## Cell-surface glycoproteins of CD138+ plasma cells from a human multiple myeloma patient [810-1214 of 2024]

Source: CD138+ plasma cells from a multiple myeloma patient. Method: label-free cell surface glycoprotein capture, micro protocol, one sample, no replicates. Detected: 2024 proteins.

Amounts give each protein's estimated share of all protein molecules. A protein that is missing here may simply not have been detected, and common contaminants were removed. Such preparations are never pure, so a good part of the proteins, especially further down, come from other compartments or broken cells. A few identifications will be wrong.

810. ICAM2: 81 ppm
811. ZC3HAV1: 81 ppm
812. NUDT21: 81 ppm
813. COPG1: 81 ppm
814. PRPF31: 80 ppm
815. LARS1: 80 ppm
816. NSF: 80 ppm
817. EIF2S3/EIF2S3B: 80 ppm
818. HSD17B11: 80 ppm
819. DDX1: 79 ppm
820. MICOS13: 78 ppm
821. MARS1: 78 ppm
822. DPAGT1: 78 ppm
823. EMC10: 78 ppm
824. SAR1A: 78 ppm
825. RAB18: 78 ppm
826. MIA3: 77 ppm
827. HEXB: 77 ppm
828. AK2: 77 ppm
829. GLIPR1: 77 ppm
830. SEC63: 77 ppm
831. GLRX: 77 ppm
832. HNRNPA0: 76 ppm
833. SEMA4D: 76 ppm
834. SREK1: 76 ppm
835. ATP11C: 75 ppm
836. ECSIT: 75 ppm
837. NDUFS4: 75 ppm
838. GAA: 75 ppm
839. PIGO: 75 ppm
840. PIEZO1: 75 ppm
841. CCT2: 75 ppm
842. PPP1CB/PPP1CC/PPP1CA: 74 ppm
843. CLPTM1: 74 ppm
844. UBIAD1: 74 ppm
845. SLC35B2: 73 ppm
846. DBT: 73 ppm
847. LPCAT4: 72 ppm
848. SNRNP200: 72 ppm
849. LYN: 72 ppm
850. TNFRSF17: 72 ppm
851. THNSL1: 72 ppm
852. CCT5: 71 ppm
853. TGOLN2: 71 ppm
854. TXNDC15: 71 ppm
855. PSMC2: 71 ppm
856. NME2/NME2P1: 70 ppm
857. EARS2: 70 ppm
858. MRPL12: 70 ppm
859. CHST12: 70 ppm
860. MT-ND4: 70 ppm
861. CD28: 70 ppm
862. SEC24C: 70 ppm
863. MYH9: 70 ppm
864. NUP107: 70 ppm
865. PYCR1: 70 ppm
866. YWHAB: 69 ppm
867. HDHD5: 69 ppm
868. OCIAD1: 69 ppm
869. SHMT2: 69 ppm
870. SURF1: 69 ppm
871. TIMM50: 69 ppm
872. SNRPC: 69 ppm
873. POLRMT: 68 ppm
874. NDRG1: 68 ppm
875. CAMK2D: 68 ppm
876. EMC8: 68 ppm
877. NAT10: 67 ppm
878. DAG1: 67 ppm
879. SMPDL3B: 67 ppm
880. ACOT9: 67 ppm
881. GGH: 67 ppm
882. SERPINI1: 67 ppm
883. CYB5R1: 67 ppm
884. PTP4A3: 67 ppm
885. CERS2: 67 ppm
886. PABPC4: 67 ppm
887. NDUFA1: 67 ppm
888. PMPCA: 66 ppm
889. CALM1: 66 ppm
890. PSMC5: 65 ppm
891. AK3: 65 ppm
892. CCT8: 65 ppm
893. PSMD3: 65 ppm
894. HNRNPA1: 64 ppm
895. DNAJA3: 64 ppm
896. ARMCX3: 64 ppm
897. APOL2: 64 ppm
898. FDXR: 64 ppm
899. SLC47A1: 64 ppm
900. SF3A1: 64 ppm
901. MPV17: 64 ppm
902. FKBP8: 63 ppm
903. ALG3: 63 ppm
904. PLPP1: 63 ppm
905. ACOT8: 63 ppm
906. RABL3: 63 ppm
907. COPB2: 63 ppm
908. RPL7L1: 63 ppm
909. PSMC6: 63 ppm
910. DDX39A/DDX39B: 62 ppm
911. DAP3: 62 ppm
912. QARS1: 62 ppm
913. SPN: 62 ppm
914. SARNP: 61 ppm
915. ALG9: 61 ppm
916. PRPF6: 61 ppm
917. SF3A3: 61 ppm
918. PSMA7/PSMA8: 61 ppm
919. MRPL43: 60 ppm
920. TAMM41: 60 ppm
921. CLYBL: 60 ppm
922. AP2M1: 60 ppm
923. P2RX7: 60 ppm
924. PLD3: 60 ppm
925. APRT: 60 ppm
926. AIG1: 59 ppm
927. PNPT1: 59 ppm
928. VAPB: 59 ppm
929. PSAP: 59 ppm
930. RFT1: 59 ppm
931. RECQL: 59 ppm
932. COQ5: 59 ppm
933. EPHX1: 59 ppm
934. DPY19L1: 59 ppm
935. IGFLR1: 59 ppm
936. SNAP23: 58 ppm
937. GLDC: 58 ppm
938. ICAM5: 58 ppm
939. CHST11: 58 ppm
940. KRAS/NRAS: 58 ppm
941. ANP32B: 58 ppm
942. ALDH6A1: 58 ppm
943. TRIM4: 58 ppm
944. RELL1: 58 ppm
945. RDH11: 58 ppm
946. SRSF3: 57 ppm
947. CD14: 57 ppm
948. TRPV2: 57 ppm
949. KPNB1: 57 ppm
950. HACD3: 57 ppm
951. CLDND1: 57 ppm
952. CORO1A: 56 ppm
953. PPIG: 56 ppm
954. EXOG: 56 ppm
955. RAB5C: 56 ppm
956. L2HGDH: 56 ppm
957. POGLUT1: 56 ppm
958. PCYT1A: 56 ppm
959. MRPL40: 56 ppm
960. ECE1: 56 ppm
961. LDHA: 56 ppm
962. HNRNPUL2: 56 ppm
963. RPL29: 56 ppm
964. ABHD12: 55 ppm
965. NCSTN: 55 ppm
966. NHERF1: 55 ppm
967. CNP: 55 ppm
968. KHDRBS1: 55 ppm
969. NTMT1: 55 ppm
970. SF3B4: 55 ppm
971. SERPINH1: 55 ppm
972. PSME2: 55 ppm
973. RAB3D: 55 ppm
974. KARS1: 55 ppm
975. MRPL24: 55 ppm
976. GPR108: 54 ppm
977. CNNM4: 54 ppm
978. CBR4: 54 ppm
979. MAIP1: 54 ppm
980. DNAJC11: 54 ppm
981. JTB: 54 ppm
982. ZMPSTE24: 53 ppm
983. FNDC3B: 52 ppm
984. PARK7: 52 ppm
985. ACTN4: 52 ppm
986. TMEM147: 52 ppm
987. GATD3: 52 ppm
988. COPB1: 52 ppm
989. B4GALT7: 52 ppm
990. PRPF40A: 52 ppm
991. HNRNPUL1: 52 ppm
992. DDX5: 51 ppm
993. NSUN2: 51 ppm
994. TOR1A: 51 ppm
995. NFS1: 51 ppm
996. SAMHD1: 51 ppm
997. IDH3G: 51 ppm
998. EMC4: 51 ppm
999. ERG28: 50 ppm
1000. IQGAP1: 50 ppm
1001. TARDBP: 50 ppm
1002. MGAT3: 50 ppm
1003. AASS: 50 ppm
1004. SYVN1: 50 ppm
1005. DNASE2: 50 ppm
1006. P4HA1: 50 ppm
1007. SLC43A1: 49 ppm
1008. SRP72: 49 ppm
1009. SELENOT: 49 ppm
1010. RMDN3: 49 ppm
1011. GNG10: 49 ppm
1012. OXSM: 49 ppm
1013. PTPN1: 48 ppm
1014. ACADSB: 48 ppm
1015. TES: 48 ppm
1016. BCKDHA: 48 ppm
1017. AP3M1: 48 ppm
1018. MRPL23: 48 ppm
1019. SLC6A9: 48 ppm
1020. UBE2J1: 48 ppm
1021. LYPLAL1: 48 ppm
1022. ARL6IP5: 48 ppm
1023. PTPRG: 48 ppm
1024. FARSB: 48 ppm
1025. PRKRA: 48 ppm
1026. SDR39U1: 47 ppm
1027. ATP6V0A1: 47 ppm
1028. NUP93: 47 ppm
1029. MRPL46: 47 ppm
1030. TMEM41B: 47 ppm
1031. UBA5: 47 ppm
1032. TMX3: 47 ppm
1033. ATP11B: 47 ppm
1034. HNRNPH2: 46 ppm
1035. DDX23: 46 ppm
1036. CLCC1: 46 ppm
1037. C1GALT1C1: 46 ppm
1038. ECHS1: 46 ppm
1039. AUH: 46 ppm
1040. EIF2S2: 45 ppm
1041. PBXIP1: 45 ppm
1042. SARS2: 45 ppm
1043. SLC26A2: 45 ppm
1044. YES1/FYN: 45 ppm
1045. SCAMP2: 45 ppm
1046. PIGS: 45 ppm
1047. AIFM1: 44 ppm
1048. FAM234A: 44 ppm
1049. LDLR: 44 ppm
1050. GFPT1: 44 ppm
1051. TEX10: 44 ppm
1052. TMED3: 44 ppm
1053. NOLC1: 44 ppm
1054. PRPS1/PRPS2/PRPS1L1: 44 ppm
1055. MBOAT7: 44 ppm
1056. HPRT1: 43 ppm
1057. UFSP2: 43 ppm
1058. TMEM14C: 43 ppm
1059. HS2ST1: 43 ppm
1060. MANF: 43 ppm
1061. FAM120A: 42 ppm
1062. ODR4: 42 ppm
1063. ATAD3B: 42 ppm
1064. TIMM23/TIMM23B: 42 ppm
1065. MINPP1: 42 ppm
1066. CRELD1: 42 ppm
1067. YWHAQ: 42 ppm
1068. TARS2: 42 ppm
1069. SRSF7: 42 ppm
1070. CBX3: 42 ppm
1071. ACBD3: 42 ppm
1072. CEPT1: 41 ppm
1073. GOT2: 41 ppm
1074. TMEM245: 41 ppm
1075. PHPT1: 41 ppm
1076. GORASP2: 40 ppm
1077. MAGEC1: 40 ppm
1078. SMARCB1: 40 ppm
1079. CPSF6: 40 ppm
1080. MRPS34: 40 ppm
1081. TBXAS1: 40 ppm
1082. SPPL2A: 40 ppm
1083. UXS1: 40 ppm
1084. RAB43: 39 ppm
1085. MSN/RDX: 39 ppm
1086. CAPZB: 39 ppm
1087. TOR1AIP2: 39 ppm
1088. ERO1B: 39 ppm
1089. LYAR: 39 ppm
1090. TNPO1: 39 ppm
1091. HSPA1B/HSPA1A: 39 ppm
1092. DDX3X/DDX3Y: 38 ppm
1093. PSMC1: 38 ppm
1094. FUS: 38 ppm
1095. TEX264: 38 ppm
1096. CNTNAP1: 38 ppm
1097. RPL23A: 38 ppm
1098. NAGLU: 38 ppm
1099. CTSS: 38 ppm
1100. TARS1: 38 ppm
1101. DNAJC10: 38 ppm
1102. PSPC1: 38 ppm
1103. H1-10: 37 ppm
1104. APOBEC3C/APOBEC3F/APOBEC3D: 37 ppm
1105. GNS: 37 ppm
1106. SLC17A5: 37 ppm
1107. CDC37: 37 ppm
1108. TRMT112: 37 ppm
1109. SCARB1: 37 ppm
1110. SSB: 37 ppm
1111. TNFRSF13B: 37 ppm
1112. F2: 37 ppm
1113. HMGCL: 37 ppm
1114. SRRM1: 37 ppm
1115. TMEM87A: 36 ppm
1116. PHF5A: 36 ppm
1117. NOP2: 36 ppm
1118. AP2B1: 36 ppm
1119. MTPN: 36 ppm
1120. LRRC8A: 36 ppm
1121. NANS: 36 ppm
1122. GFM1: 36 ppm
1123. TPD52L2: 36 ppm
1124. EIF3B: 36 ppm
1125. XPO1: 36 ppm
1126. PIGG: 36 ppm
1127. PDCD6IP: 35 ppm
1128. SLC39A10: 35 ppm
1129. NDUFAF4: 35 ppm
1130. DPEP1: 35 ppm
1131. RAC1/RAC3: 35 ppm
1132. DYNC1H1: 35 ppm
1133. HDLBP: 35 ppm
1134. GMPPA: 35 ppm
1135. MFSD3: 35 ppm
1136. HCFC1: 35 ppm
1137. PSMA1: 35 ppm
1138. POFUT1: 34 ppm
1139. PLXNC1: 34 ppm
1140. MTX1: 34 ppm
1141. LRPPRC: 34 ppm
1142. ETFDH: 34 ppm
1143. SLC38A10: 34 ppm
1144. MYEF2: 34 ppm
1145. ATP6V1A: 34 ppm
1146. PSMB9: 34 ppm
1147. GALK1: 34 ppm
1148. CPSF7: 34 ppm
1149. AKR1A1: 34 ppm
1150. TNFRSF10A: 34 ppm
1151. B4GAT1: 33 ppm
1152. CAPNS1: 33 ppm
1153. SNRPA: 33 ppm
1154. FLAD1: 33 ppm
1155. COLGALT1: 33 ppm
1156. PSMD14: 33 ppm
1157. ZFPL1: 33 ppm
1158. ATP10B: 33 ppm
1159. TMEM120A: 33 ppm
1160. FAM98B: 32 ppm
1161. SF3A2: 32 ppm
1162. C15orf61: 32 ppm
1163. UBE2L3: 32 ppm
1164. ATP2B4: 32 ppm
1165. CARM1: 32 ppm
1166. ADA2: 32 ppm
1167. TMEM106B: 32 ppm
1168. ISOC2: 32 ppm
1169. MYBBP1A: 32 ppm
1170. CTSA: 32 ppm
1171. FLOT1: 32 ppm
1172. ASS1: 32 ppm
1173. P2RX1: 32 ppm
1174. PSMD11: 32 ppm
1175. PSMB2: 32 ppm
1176. SLC27A4: 32 ppm
1177. LAMP2: 32 ppm
1178. SLC25A42: 32 ppm
1179. DDX46: 32 ppm
1180. UFC1: 32 ppm
1181. PYGB/PYGM: 31 ppm
1182. GMPPB: 31 ppm
1183. ATP6V1B2: 31 ppm
1184. FUT8: 31 ppm
1185. PSMA5: 31 ppm
1186. ALDH9A1: 31 ppm
1187. ARCN1: 31 ppm
1188. OXLD1: 31 ppm
1189. ABCF2: 31 ppm
1190. EIF2S1: 31 ppm
1191. BCLAF1: 31 ppm
1192. RTRAF: 31 ppm
1193. TAGLN2: 31 ppm
1194. RNF149: 31 ppm
1195. C4A/C4B: 31 ppm
1196. EIF5: 30 ppm
1197. PDHX: 30 ppm
1198. GRK6: 30 ppm
1199. HIBCH: 30 ppm
1200. SVIP: 30 ppm
1201. AGMAT: 30 ppm
1202. GPRC5C: 30 ppm
1203. CCAR2: 30 ppm
1204. HNRNPAB: 30 ppm
1205. MRPL50: 30 ppm
1206. CNBP: 30 ppm
1207. PTPMT1: 30 ppm
1208. DLAT: 30 ppm
1209. ACSF3: 30 ppm
1210. LIG3: 30 ppm
1211. EEF1E1: 30 ppm
1212. GRHPR: 29 ppm
1213. HIBADH: 29 ppm
1214. SCO2: 29 ppm